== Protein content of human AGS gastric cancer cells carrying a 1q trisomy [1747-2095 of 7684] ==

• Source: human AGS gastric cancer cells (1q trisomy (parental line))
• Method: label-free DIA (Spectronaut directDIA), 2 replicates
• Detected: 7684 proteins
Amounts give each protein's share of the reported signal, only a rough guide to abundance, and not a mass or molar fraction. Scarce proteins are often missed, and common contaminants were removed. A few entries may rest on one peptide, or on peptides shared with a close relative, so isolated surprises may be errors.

Sorting and assembly machinery component 50 homolog (SAMM50): 98 ppm; Striatin-4 (STRN4): 98 ppm; Kinesin light chain 4 (KLC4): 98 ppm; Protein dpy-30 homolog (DPY30): 98 ppm; Glucosamine-6-phosphate deaminase 1 (GNPDA1): 98 ppm; AP-1 complex subunit mu-2 (AP1M2): 98 ppm; Protein RRP5 homolog (PDCD11): 98 ppm; Exosome complex component 10 (EXOSC10): 98 ppm; Alpha-endosulfine (ENSA): 98 ppm; COP9 signalosome complex subunit 8 (COPS8): 98 ppm; RNA-binding protein 15 (RBM15): 98 ppm; Proliferation marker protein Ki-67 (MKI67): 98 ppm; Exportin-7 (XPO7): 98 ppm; Charged multivesicular body protein 4a (CHMP4A): 97 ppm; Zinc finger CCCH domain-containing protein 14 (ZC3H14): 97 ppm; Charged multivesicular body protein 1b (CHMP1B): 97 ppm; Protein canopy homolog 2 (CNPY2): 97 ppm; Haloacid dehalogenase-like hydrolase domain-containing 5 (HDHD5): 97 ppm; Protein kinase C iota type (PRKCI): 97 ppm; ATP-dependent 6-phosphofructokinase, muscle type (PFKM): 97 ppm.
Supervillin (SVIL): 97 ppm; Abl interactor 1 (ABI1): 97 ppm; E3 SUMO-protein ligase PIAS4 (PIAS4): 97 ppm; Ubiquitin-conjugating enzyme E2 R1 (CDC34): 97 ppm; Glutathione S-transferase kappa 1 (GSTK1): 97 ppm; Large ribosomal subunit protein bL21m (MRPL21): 97 ppm; Serine/threonine-protein phosphatase 6 regulatory subunit 3 (PPP6R3): 96 ppm; DNA polymerase delta catalytic subunit (POLD1): 96 ppm; Engulfment and cell motility protein 3 (ELMO3): 96 ppm; U4/U6 small nuclear ribonucleoprotein Prp4 (PRPF4): 96 ppm; Mitochondrial dicarboxylate carrier (SLC25A10): 96 ppm; Pre-rRNA-processing protein TSR1 homolog (TSR1): 96 ppm; Dr1-associated corepressor (DRAP1): 96 ppm; RNA-binding protein 47 (RBM47): 96 ppm; MICOS complex subunit MIC19 (CHCHD3): 96 ppm; COP9 signalosome complex subunit 7a (COPS7A): 96 ppm; Nucleoporin p54 (NUP54): 96 ppm; Protein HGH1 homolog (HGH1): 96 ppm; WD repeat-containing protein 43 (WDR43): 96 ppm; Proteasome assembly chaperone 1 (PSMG1): 96 ppm.
Putative divalent cation/proton antiporter TMEM165 (TMEM165): 96 ppm; Plakophilin-3 (PKP3): 95 ppm; ATP-dependent RNA helicase DDX18 (DDX18): 95 ppm; Early endosome antigen 1 (EEA1): 95 ppm; PRKC apoptosis WT1 regulator protein (PAWR): 95 ppm; Centrosomal protein of 170 kDa (CEP170): 95 ppm; A-kinase anchor protein 12 (AKAP12): 95 ppm; Protein XRP2 (RP2): 95 ppm; Protein Dr1 (DR1): 95 ppm; Neuroplastin (NPTN): 95 ppm; Protein transport protein Sec24B (SEC24B): 95 ppm; Dehydrogenase/reductase SDR family member 7 (DHRS7): 95 ppm; Eukaryotic translation initiation factor 4 gamma 3 (EIF4G3): 95 ppm; Ubiquitin-conjugating enzyme E2 T (UBE2T): 95 ppm; Transmembrane protein 87A (TMEM87A): 95 ppm; NADH dehydrogenase [ubiquinone] iron-sulfur protein 8, mitochondrial (NDUFS8): 95 ppm; Choline/ethanolaminephosphotransferase 1 (CEPT1): 95 ppm; Ribosome production factor 2 homolog (RPF2): 95 ppm; Protein SON (SON): 95 ppm; Periplakin (PPL): 95 ppm.
Beta-catenin-like protein 1 (CTNNBL1): 95 ppm; Protein phosphatase 1G (PPM1G): 94 ppm; Electron transfer flavoprotein subunit alpha, mitochondrial (ETFA): 94 ppm; Dolichol-phosphate mannosyltransferase subunit 1 (DPM1): 94 ppm; Putative nucleoside diphosphate kinase (NME2P1): 94 ppm; ADP-ribosylation factor-like protein 3 (ARL3): 94 ppm; Cyclin-dependent kinase 5 (CDK5): 94 ppm; Type II inositol 1,4,5-trisphosphate 5-phosphatase (INPP5B): 94 ppm; KRR1 small subunit processome component homolog (KRR1): 94 ppm; Translation initiation factor eIF2 assembly protein (CDC123): 94 ppm; DnaJ homolog subfamily C member 13 (DNAJC13): 94 ppm; Glutathione S-transferase LANCL1 (LANCL1): 93 ppm; Zinc finger protein ZPR1 (ZPR1): 93 ppm; ATPase inhibitor, mitochondrial (ATP5IF1): 93 ppm; IST1 homolog (IST1): 93 ppm; Plexin-B2 (PLXNB2): 93 ppm; Large ribosomal subunit protein bL34m (MRPL34): 93 ppm; Signal peptidase complex subunit 3 (SPCS3): 93 ppm; RNA-binding protein RO60 (RO60): 93 ppm; Prenylcysteine oxidase 1 (PCYOX1): 93 ppm.
Large ribosomal subunit protein mL39 (MRPL39): 93 ppm; Transmembrane protein 161B (TMEM161B): 93 ppm; ATP synthase F(0) complex subunit j, mitochondrial (ATP5MJ): 92 ppm; PR domain zinc finger protein 2 (PRDM2): 92 ppm; Angio-associated migratory cell protein (AAMP): 92 ppm; Transmembrane reductase CYB561D2 (CYB561D2): 92 ppm; Protein RER1 (RER1): 92 ppm; Replication factor C subunit 2 (RFC2): 92 ppm; Ras-related C3 botulinum toxin substrate 3 (RAC3): 92 ppm; Synapse-associated protein 1 (SYAP1): 92 ppm; Cingulin (CGN): 92 ppm; Galactokinase (GALK1): 92 ppm; Ubiquitin-like domain-containing CTD phosphatase 1 (UBLCP1): 92 ppm; Coatomer subunit epsilon (COPE): 92 ppm; Protein strawberry notch homolog 1 (SBNO1): 92 ppm; Microcephalin (MCPH1): 92 ppm; Cyclin-dependent kinase 6 (CDK6): 92 ppm; Tyrosine--tRNA ligase, mitochondrial (YARS2): 92 ppm; ATP-dependent DNA helicase DDX31 (DDX31): 92 ppm; Golgi resident protein GCP60 (ACBD3): 92 ppm.
AP-3 complex subunit mu-1 (AP3M1): 92 ppm; Secretory carrier-associated membrane protein 3 (SCAMP3): 91 ppm; DNA-directed RNA polymerase I subunit RPA34 (POLR1G): 91 ppm; E3 ubiquitin-protein ligase ZNF598 (ZNF598): 91 ppm; WAS/WASL-interacting protein family member 2 (WIPF2): 91 ppm; RRP15-like protein (RRP15): 91 ppm; Arf-GAP domain and FG repeat-containing protein 1 (AGFG1): 91 ppm; Ubiquitin-like-conjugating enzyme ATG3 (ATG3): 91 ppm; Splicing factor 3B subunit 4 (SF3B4): 91 ppm; Translation initiation factor eIF2B subunit delta (EIF2B4): 91 ppm; CWF19-like protein 1 (CWF19L1): 91 ppm; Bystin (BYSL): 91 ppm; THUMP domain-containing protein 1 (THUMPD1): 91 ppm; Transcription and mRNA export factor ENY2 (ENY2): 91 ppm; 3-mercaptopyruvate sulfurtransferase (MPST): 91 ppm; Amyloid protein-binding protein 2 (APPBP2): 90 ppm; Thiopurine S-methyltransferase (TPMT): 90 ppm; Mitochondrial import receptor subunit TOM70 (TOMM70): 90 ppm; WD repeat-containing protein 82 (WDR82): 90 ppm; Isochorismatase domain-containing protein 1 (ISOC1): 90 ppm.
Outer mitochondrial transmembrane helix translocase (ATAD1): 90 ppm; Neurobeachin (NBEA): 90 ppm; Leucine-rich repeat-containing protein 40 (LRRC40): 90 ppm; Helicase MOV-10 (MOV10): 90 ppm; U6 snRNA-associated Sm-like protein LSm2 (LSM2): 90 ppm; Tyrosine-protein kinase CSK (CSK): 90 ppm; 1-phosphatidylinositol 4,5-bisphosphate phosphodiesterase beta-3 (PLCB3): 90 ppm; ATP-dependent RNA helicase DDX24 (DDX24): 90 ppm; Torsin-1A-interacting protein 2 (TOR1AIP2): 90 ppm; HLA class I histocompatibility antigen, C alpha chain (HLA-C): 90 ppm; PHD finger-like domain-containing protein 5A (PHF5A): 90 ppm; Synaptojanin-2-binding protein (SYNJ2BP): 90 ppm; Exosome complex component RRP40 (EXOSC3): 90 ppm; Cleavage and polyadenylation specificity factor subunit 1 (CPSF1): 90 ppm; Phosphatidylinositol 4-phosphate 3-kinase C2 domain-containing subunit alpha (PIK3C2A): 90 ppm; Intraflagellar transport protein 25 homolog (IFT25): 90 ppm; GMP reductase 2 (GMPR2): 90 ppm; Tetraspanin-3 (TSPAN3): 90 ppm; Programmed cell death protein 2-like (PDCD2L): 89 ppm; Exosome complex component RRP43 (EXOSC8): 89 ppm.
UDP-N-acetylglucosamine--peptide N-acetylglucosaminyltransferase 110 kDa subunit (OGT): 89 ppm; Coiled-coil domain-containing protein 12 (CCDC12): 89 ppm; Protein MEMO1 (MEMO1): 89 ppm; Gamma-glutamyl hydrolase (GGH): 89 ppm; Interferon regulatory factor 3 (IRF3): 89 ppm; Replication factor C subunit 4 (RFC4): 89 ppm; tRNA methyltransferase 10 homolog C (TRMT10C): 89 ppm; NAD-dependent malic enzyme, mitochondrial (ME2): 89 ppm; Proline-, glutamic acid- and leucine-rich protein 1 (PELP1): 89 ppm; Zinc finger RNA-binding protein (ZFR): 89 ppm; ATPase WRNIP1 (WRNIP1): 89 ppm; Adenylate kinase 4, mitochondrial (AK4): 89 ppm; Protein SYS1 homolog (SYS1): 89 ppm; Delta-1-pyrroline-5-carboxylate synthase (ALDH18A1): 89 ppm; V-type proton ATPase subunit G 1 (ATP6V1G1): 88 ppm; Nuclear pore complex protein Nup88 (NUP88): 88 ppm; Nuclear mitotic apparatus protein 1 (NUMA1): 88 ppm; Developmentally-regulated GTP-binding protein 1 (DRG1): 88 ppm; Erlin-2 (ERLIN2): 88 ppm; Microtubule-actin cross-linking factor 1, isoforms 1/2/3/4/5 (MACF1): 88 ppm.
PAX3- and PAX7-binding protein 1 (PAXBP1): 88 ppm; Paired immunoglobulin-like type 2 receptor beta (PILRB): 88 ppm; Matrix metalloproteinase-14 (MMP14): 88 ppm; Large ribosomal subunit protein uL24m (MRPL24): 88 ppm; DnaJ homolog subfamily C member 9 (DNAJC9): 88 ppm; RNA cytidine acetyltransferase (NAT10): 88 ppm; Shootin-1 (SHTN1): 88 ppm; U6 snRNA-associated Sm-like protein LSm5 (LSM5): 88 ppm; ADP-ribosylhydrolase ARH3 (ADPRS): 88 ppm; U4/U6 small nuclear ribonucleoprotein Prp3 (PRPF3): 88 ppm; Protein transport protein Sec24A (SEC24A): 88 ppm; Ras-related protein Rab-1A (RAB1A): 88 ppm; Transcriptional repressor protein YY1 (YY1): 88 ppm; Zinc phosphodiesterase ELAC protein 2 (ELAC2): 88 ppm; Rab3 GTPase-activating protein catalytic subunit (RAB3GAP1): 87 ppm; p21-activated protein kinase-interacting protein 1 (PAK1IP1): 87 ppm; N-terminal Xaa-Pro-Lys N-methyltransferase 1 (NTMT1): 87 ppm; Galectin-3-binding protein (LGALS3BP): 87 ppm; Prolyl 4-hydroxylase subunit alpha-2 (P4HA2): 87 ppm; Signal transducer and activator of transcription 3 (STAT3): 87 ppm.
Histone-lysine N-methyltransferase SETD1A (SETD1A): 87 ppm; Calcium/calmodulin-dependent protein kinase type II subunit delta (CAMK2D): 87 ppm; Sperm-associated antigen 6 (SPAG6): 87 ppm; Large ribosomal subunit protein uL11m (MRPL11): 87 ppm; Nuclear pore complex protein Nup155 (NUP155): 87 ppm; Cancer-related nucleoside-triphosphatase (NTPCR): 87 ppm; Myotrophin (MTPN): 87 ppm; Protein FAM98A (FAM98A): 87 ppm; C-terminal-binding protein 2 (CTBP2): 87 ppm; Derlin-1 (DERL1): 87 ppm; ATP-dependent RNA helicase DDX39A (DDX39A): 87 ppm; Ribosomal oxygenase 1 (RIOX1): 87 ppm; DNA primase large subunit (PRIM2): 87 ppm; Cleavage and polyadenylation specificity factor subunit 7 (CPSF7): 87 ppm; cGMP-inhibited 3',5'-cyclic phosphodiesterase 3A (PDE3A): 86 ppm, seen in 1 of 2; Exosome complex component RRP41 (EXOSC4): 86 ppm; Isocitrate dehydrogenase [NAD] subunit beta, mitochondrial (IDH3B): 86 ppm; Negative elongation factor B (NELFB): 86 ppm; Protein PRRC1 (PRRC1): 86 ppm; Polyadenylate-binding protein-interacting protein 2 (PAIP2): 86 ppm.
Sorcin (SRI): 86 ppm; Transcription initiation factor IIA subunit 2 (GTF2A2): 86 ppm; Uncharacterized protein C1orf122 (C1orf122): 86 ppm; DBIRD complex subunit ZNF326 (ZNF326): 86 ppm; Tyrosine-protein kinase Yes (YES1): 86 ppm; Signal recognition particle subunit SRP72 (SRP72): 86 ppm; Cytochrome b-c1 complex subunit 9 (UQCR10): 86 ppm; Microtubule-associated protein 1S (MAP1S): 86 ppm; LIM and senescent cell antigen-like-containing domain protein 1 (LIMS1): 86 ppm; Large ribosomal subunit protein uL23m (MRPL23): 86 ppm; Golgi-resident adenosine 3',5'-bisphosphate 3'-phosphatase (BPNT2): 86 ppm; Hydroxyacylglutathione hydrolase, mitochondrial (HAGH): 86 ppm; Large ribosomal subunit protein uL29m (MRPL47): 86 ppm; COP9 signalosome complex subunit 5 (COPS5): 86 ppm; Heterogeneous nuclear ribonucleoprotein H2 (HNRNPH2): 86 ppm; Nuclear protein localization protein 4 homolog (NPLOC4): 86 ppm; SWI/SNF-related matrix-associated actin-dependent regulator of chromatin subfamily A member 4 (SMARCA4): 86 ppm; HEAT repeat-containing protein 3 (HEATR3): 86 ppm; Zinc finger CCHC domain-containing protein 8 (ZCCHC8): 85 ppm; Ribosome biogenesis protein NSA2 homolog (NSA2): 85 ppm.
V-type proton ATPase subunit H (ATP6V1H): 85 ppm; 7-dehydrocholesterol reductase (DHCR7): 85 ppm; Peptidyl-prolyl cis-trans isomerase G (PPIG): 85 ppm; Mitochondrial-processing peptidase subunit beta (PMPCB): 85 ppm; Elongation factor Ts, mitochondrial (TSFM): 85 ppm; Dynactin subunit 3 (DCTN3): 85 ppm; NADH dehydrogenase [ubiquinone] 1 alpha subcomplex subunit 10, mitochondrial (NDUFA10): 85 ppm; Probable RNA-binding protein EIF1AD (EIF1AD): 85 ppm; BAG family molecular chaperone regulator 2 (BAG2): 85 ppm; Neutral cholesterol ester hydrolase 1 (NCEH1): 85 ppm; Cytochrome c oxidase copper chaperone (COX17): 85 ppm; U3 small nucleolar RNA-associated protein 4 homolog (UTP4): 85 ppm; Serine/arginine-rich splicing factor 11 (SRSF11): 85 ppm; Large ribosomal subunit protein mL43 (MRPL43): 85 ppm; Transcription elongation factor SPT6 (SUPT6H): 84 ppm; Signal peptide peptidase-like 2A (SPPL2A): 84 ppm; Nuclear pore complex protein Nup214 (NUP214): 84 ppm; Protein Red (IK): 84 ppm; Signal recognition particle receptor subunit beta (SRPRB): 84 ppm; Transportin-2 (TNPO2): 84 ppm.
YTH domain-containing family protein 2 (YTHDF2): 84 ppm; Nucleoporin NUP35 (NUP35): 84 ppm; Bleomycin hydrolase (BLMH): 84 ppm; Vacuolar protein-sorting-associated protein 25 (VPS25): 84 ppm; SEC14 domain and spectrin repeat-containing protein 1 (SESTD1): 84 ppm; General transcription factor 3C polypeptide 5 (GTF3C5): 84 ppm; Ribonucleoside-diphosphate reductase subunit M2 B (RRM2B): 84 ppm; E3 ubiquitin-protein ligase RNF114 (RNF114): 84 ppm; COP9 signalosome complex subunit 6 (COPS6): 84 ppm; AH receptor-interacting protein (AIP): 84 ppm; Interferon-induced helicase C domain-containing protein 1 (IFIH1): 84 ppm; Spermine synthase (SMS): 84 ppm; Deoxyhypusine hydroxylase (DOHH): 84 ppm; Transmembrane protein 238 (TMEM238): 84 ppm; Hepatoma-derived growth factor-related protein 3 (HDGFL3): 84 ppm; NADH dehydrogenase [ubiquinone] flavoprotein 1, mitochondrial (NDUFV1): 84 ppm; Condensin complex subunit 1 (NCAPD2): 84 ppm; Agrin (AGRN): 84 ppm; Nuclear pore complex protein Nup160 (NUP160): 83 ppm; RNA helicase aquarius (AQR): 83 ppm.
Constitutive coactivator of PPAR-gamma-like protein 1 (FAM120A): 83 ppm; Reticulon-3 (RTN3): 83 ppm; Calcium homeostasis endoplasmic reticulum protein (CHERP): 83 ppm; Ubiquitin-associated protein 2 (UBAP2): 83 ppm; Protein JTB (JTB): 83 ppm; CD59 glycoprotein (CD59): 83 ppm; Serine/arginine repetitive matrix protein 1 (SRRM1): 83 ppm; Protein Smaug homolog 1 (SAMD4A): 83 ppm; Polymerase delta-interacting protein 3 (POLDIP3): 83 ppm; Protein LSM14 homolog A (LSM14A): 83 ppm; BAG family molecular chaperone regulator 3 (BAG3): 83 ppm; RNA-binding protein 42 (RBM42): 83 ppm; Peroxisomal acyl-coenzyme A oxidase 1 (ACOX1): 83 ppm; Oligosaccharyltransferase complex subunit OSTC (OSTC): 83 ppm; Transmembrane protein 43 (TMEM43): 83 ppm; Catenin alpha-2 (CTNNA2): 83 ppm; Syntaxin-binding protein 3 (STXBP3): 83 ppm; Protein O-GlcNAcase (OGA): 83 ppm; Kinesin light chain 2 (KLC2): 83 ppm; 14 kDa phosphohistidine phosphatase (PHPT1): 83 ppm.
Ubiquitin carboxyl-terminal hydrolase 9X (USP9X): 83 ppm; Ribosomal RNA processing protein 1 homolog B (RRP1B): 83 ppm; Nuclear ubiquitous casein and cyclin-dependent kinase substrate 1 (NUCKS1): 83 ppm; Spliceosome associated factor 3, U4/U6 recycling protein (SART3): 83 ppm; Innate immunity activator protein (INAVA): 82 ppm; Metastasis-associated protein MTA1 (MTA1): 82 ppm; Large ribosomal subunit protein mL62 (MRPL58): 82 ppm; Aftiphilin (AFTPH): 82 ppm; COP9 signalosome complex subunit 2 (COPS2): 82 ppm; Serine/arginine-rich splicing factor 5 (SRSF5): 82 ppm; Nardilysin (NRDC): 82 ppm; ATP-dependent clpX-like chaperone, mitochondrial (CLPX): 82 ppm; Ras-related protein Rab-5B (RAB5B): 82 ppm; Vacuolar protein sorting-associated protein 4A (VPS4A): 82 ppm; Armadillo repeat-containing X-linked protein 2 (ARMCX2): 82 ppm; Phenylalanine--tRNA ligase beta subunit (FARSB): 82 ppm; Large ribosomal subunit protein uL14m (MRPL14): 82 ppm; Amyloid-beta precursor protein (APP): 82 ppm; Septin-10 (SEPTIN10): 82 ppm; Small ribosomal subunit protein uS14 (RPS29): 82 ppm.
Lysophospholipase-like protein 1 (LYPLAL1): 81 ppm; Aldo-keto reductase family 1 member A1 (AKR1A1): 81 ppm; ATP-dependent RNA helicase DDX54 (DDX54): 81 ppm; Thyroid receptor-interacting protein 6 (TRIP6): 81 ppm; Coiled-coil-helix-coiled-coil-helix domain-containing protein 2 (CHCHD2): 81 ppm; Rho-related GTP-binding protein RhoG (RHOG): 81 ppm; Dedicator of cytokinesis protein 7 (DOCK7): 81 ppm; Large ribosomal subunit protein uL4m (MRPL4): 81 ppm; Small ribosomal subunit protein uS2m (MRPS2): 81 ppm; N-acylneuraminate cytidylyltransferase (CMAS): 81 ppm; Receptor-interacting serine/threonine-protein kinase 1 (RIPK1): 81 ppm; Integrin-linked kinase-associated serine/threonine phosphatase 2C (ILKAP): 81 ppm; Vacuolar protein sorting-associated protein 4B (VPS4B): 81 ppm; PC4 and SFRS1-interacting protein (PSIP1): 81 ppm; Cleavage and polyadenylation specificity factor subunit 3 (CPSF3): 81 ppm; Protein transport protein Sec23B (SEC23B): 81 ppm; Ribonucleases P/MRP protein subunit POP1 (POP1): 81 ppm; Ran-binding protein 3 (RANBP3): 81 ppm; V-type proton ATPase subunit E 1 (ATP6V1E1): 80 ppm; Large ribosomal subunit protein uL13m (MRPL13): 80 ppm.
Centromere/kinetochore protein zw10 homolog (ZW10): 80 ppm; Heme-binding protein 1 (HEBP1): 80 ppm; Beta-enolase (ENO3): 80 ppm; NADH dehydrogenase [ubiquinone] 1 alpha subcomplex subunit 8 (NDUFA8): 80 ppm; Dual specificity mitogen-activated protein kinase kinase 4 (MAP2K4): 80 ppm; SR-related and CTD-associated factor 8 (SCAF8): 80 ppm; Alpha-actinin-3 (ACTN3): 80 ppm; Putative peptidyl-tRNA hydrolase PTRHD1 (PTRHD1): 80 ppm; Glucose-induced degradation protein 8 homolog (GID8): 80 ppm; Secretory carrier-associated membrane protein 2 (SCAMP2): 80 ppm; Unconventional myosin-Ib (MYO1B): 80 ppm; Vacuolar protein sorting-associated protein 51 homolog (VPS51): 80 ppm; DNA repair protein RAD50 (RAD50): 80 ppm; Queuosine 5'-phosphate N-glycosylase/hydrolase (QNG1): 80 ppm; 5'-3' exonuclease PLD3 (PLD3): 80 ppm; N-acetylgalactosaminyltransferase 7 (GALNT7): 80 ppm; Ubiquitin carboxyl-terminal hydrolase 39 (USP39): 79 ppm; Immunoglobulin-binding protein 1 (IGBP1): 79 ppm; NADH dehydrogenase [ubiquinone] 1 alpha subcomplex subunit 2 (NDUFA2): 79 ppm; Ribosomal protein S6 kinase alpha-1 (RPS6KA1): 79 ppm.
U2 small nuclear ribonucleoprotein B'' (SNRPB2): 79 ppm; Surfeit locus protein 4 (SURF4): 79 ppm; Protein disulfide-isomerase A5 (PDIA5): 79 ppm; Splicing factor 45 (RBM17): 79 ppm; 2'-5'-oligoadenylate synthase 3 (OAS3): 79 ppm; 1-phosphatidylinositol 4,5-bisphosphate phosphodiesterase gamma-1 (PLCG1): 79 ppm; Unconventional myosin-Vc (MYO5C): 79 ppm; N-alpha-acetyltransferase 25, NatB auxiliary subunit (NAA25): 79 ppm; Cytochrome b-c1 complex subunit 7 (UQCRB): 79 ppm.